## Proteasome subunit alpha type (PSMA6) in Gallus gallus

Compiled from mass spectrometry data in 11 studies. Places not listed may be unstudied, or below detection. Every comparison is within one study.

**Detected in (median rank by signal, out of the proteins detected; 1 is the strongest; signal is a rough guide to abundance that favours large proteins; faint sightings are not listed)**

  brain  #500 of 6300 (1 study)
  midbrain  #510 of 5800 (1 study)
  DT40 cells  #500 of 5100 (2 studies, 380 to 610)
  bursa of Fabricius (Gallus gallus with Reticuloendotheliosis virus)  #540 of 5600 (1 study)
  chondrogenic micromass culture  #580 of 5900 (1 study)
  skeletal muscle  #290 of 1000 (1 study)
  liver  #530 of 3300 (2 studies, 270 to 790)
  embryonic fibroblasts  #930 of 2300 (1 study)
  breast muscle  #780 of 1300 (1 study)

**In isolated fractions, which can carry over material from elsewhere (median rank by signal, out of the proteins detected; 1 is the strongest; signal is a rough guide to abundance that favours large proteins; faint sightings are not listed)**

  pectoralis major muscle, sarcoplasmic reticulum  #470 of 1700 (1 study)
  DT40 cells, chromatin  #1400 of 5700 (1 study)

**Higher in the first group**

  chondrogenic micromass cultures from chicken embryonic limb bud chondroprogenitor cells | day 15 vs day 1 of chondrogenic culture | 1.7x (n=3)
  chondrogenic micromass cultures from chicken embryonic limb bud chondroprogenitor cells | day 6 vs day 1 of chondrogenic culture | 1.7x (n=3)